**RAB6A – RAB6A, member RAS oncogene family in Canis lupus**

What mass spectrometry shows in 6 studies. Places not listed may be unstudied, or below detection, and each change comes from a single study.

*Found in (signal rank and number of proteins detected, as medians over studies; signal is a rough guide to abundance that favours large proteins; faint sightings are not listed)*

• endothelial colony-forming cells  #940 of 7200 (1 study)
• mammary tumor  #550 of 2000 (1 study)
• cerebrospinal fluid  #650 of 1000 (1 study)

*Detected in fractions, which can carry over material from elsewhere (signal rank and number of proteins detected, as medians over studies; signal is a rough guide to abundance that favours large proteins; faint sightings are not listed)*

• dog uterine stromal cells, extracellular vesicles  #96 of 2200 (1 study)
• cerebrospinal fluid, SEC fraction 5  #190 of 1200 (1 study)
• cerebrospinal fluid, extracellular vesicles  #270 of 1300 (1 study)
• cerebrospinal fluid, depleted of abundant proteins  #300 of 1100 (1 study)
• cerebrospinal fluid, SEC fraction 4  #310 of 1100 (1 study)
• jejunum, mucus  #770 of 3500 (1 study)
• distal colon, mucus  #960 of 3600 (1 study)
• duodenum, mucus  #960 of 3300 (1 study)

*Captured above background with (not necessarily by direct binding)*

• claudin 12 pull-down vs GFP alone — anti-GFP pull-downs from MDCK-C7 cells expressing tagged human claudins or GFP — 2.6× (n=4)

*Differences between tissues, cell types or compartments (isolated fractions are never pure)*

• SEC fraction 3 (EV-enriched) vs intact CSF — pooled cerebrospinal fluid from dogs — 14× higher (n=3)